## IQD32 Protein IQ-DOMAIN 32 in Arabidopsis thaliana

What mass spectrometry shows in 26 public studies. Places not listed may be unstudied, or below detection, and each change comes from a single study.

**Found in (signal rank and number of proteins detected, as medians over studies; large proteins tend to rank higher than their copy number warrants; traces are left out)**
- seedling	rank 1200 of 5000 (7 studies, 940 to 3900)
- leaf epidermis	rank 1100 of 3700 (1 study)
- whole plant	rank 2000 of 6500 (3 studies, 770 to 2200)
- leaf epidermis (Arabidopsis thaliana with Fusarium graminearum)	rank 1500 of 3600 (1 study)
- shoot	rank 1800 of 4400 (3 studies, 1300 to 3900)
- leaf	rank 1700 of 3800 (2 studies, 1400 to 2100)
- root	rank 2400 of 4800 (5 studies, 1500 to 4800)
- cell suspension culture	rank 2800 of 4800 (1 study)

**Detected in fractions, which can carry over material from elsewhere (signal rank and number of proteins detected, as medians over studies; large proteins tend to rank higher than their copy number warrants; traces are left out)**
- root, plasma membrane	rank 330 of 4800 (1 study)
- chloroplasts	rank 1000 of 3700 (1 study)
- seed, polysomes	rank 1700 of 6400 (1 study)

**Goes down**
- Cvi-0 vs Col-0, imbibed seeds, monosomal fraction — seeds of Arabidopsis thaliana accession Cvi-0 vs seeds of Arabidopsis thaliana accession Col-0 — 2× (n=3)
- Cvi-0 vs Col-0, imbibed seeds, polysomal fraction — seeds of Arabidopsis thaliana accession Cvi-0 vs seeds of Arabidopsis thaliana accession Col-0 — 2.6× (n=3)
- 96 h white light vs 0 h (etiolated) — whole seedlings of Arabidopsis thaliana Col-0 grown 3 days in the dark — 2.2× (n=3)
- rof1 rof2 double mutant vs wild type, both at 22 °C — rof1 rof2 double mutant Arabidopsis thaliana seedlings vs wild-type Arabidopsis thaliana seedlings — 1.8× (n=3)
- nitrogen starvation vs control with nitrogen — Arabidopsis thaliana Col-0 plants — 2.1× (n=4)
- carbon starvation vs control with carbon, in atg5 knockout — Arabidopsis thaliana plants — 3× (n=4)
- nitrogen starvation vs control with nitrogen, in atg5 knockout — Arabidopsis thaliana plants — 6.3× (n=4)
- carbon starvation vs control with carbon, in atg7 knockout — Arabidopsis thaliana plants — 18× (n=4); this study has 3 more such comparisons

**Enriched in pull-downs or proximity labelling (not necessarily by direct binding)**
- TurboID-YFP-LTI6b pull-down vs untagged rhm1-1 background — streptavidin pull-downs from biotin-treated rhm1-1 mutant seedlings expressing TurboID-YFP-LTI6b vs streptavidin pull-downs from biotin-treated rhm1-1 mutant seedlings without TurboID construct — 55× (n=3)
- TurboID-ROP6 pull-down vs TurboID-YFP alone, both IAA-treated — streptavidin pull-downs from 7-day-old Arabidopsis thaliana seedlings expressing TurboID-Venus-ROP6 vs streptavidin pull-downs from 7-day-old Arabidopsis thaliana seedlings expressing TurboID-YFP — 2.8× (n=3)

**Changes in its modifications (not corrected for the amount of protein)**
- S193 phosphorylation (Q9FXI5): phosphate vs phosphate-starved — Arabidopsis thaliana suspension cell cultures — 2.4× lower (n=4)
- S193 phosphorylation (Q9FXI5): phosphite vs phosphate-starved — Arabidopsis thaliana suspension cell cultures — 2.6× lower (n=3)
- S195 phosphorylation (Q9FXI5): phosphite vs phosphate-starved — Arabidopsis thaliana suspension cell cultures — 2.7× lower (n=3)
- S746 phosphorylation (Q9FXI5): phosphate vs phosphite — Arabidopsis thaliana suspension cell cultures — 4.5× higher (n=3)
- S80 phosphorylation (Q9FXI5): phosphate vs phosphate-starved — Arabidopsis thaliana suspension cell cultures — 5× lower (n=4)
- S80 phosphorylation (Q9FXI5): phosphite vs phosphate-starved — Arabidopsis thaliana suspension cell cultures — 3.2× lower (n=3)
- T70 phosphorylation (Q9FXI5): phosphate vs phosphate-starved — Arabidopsis thaliana suspension cell cultures — 2.8× lower (n=4)
- T70 phosphorylation (Q9FXI5): phosphite vs phosphate-starved — Arabidopsis thaliana suspension cell cultures — 2.1× lower (n=3)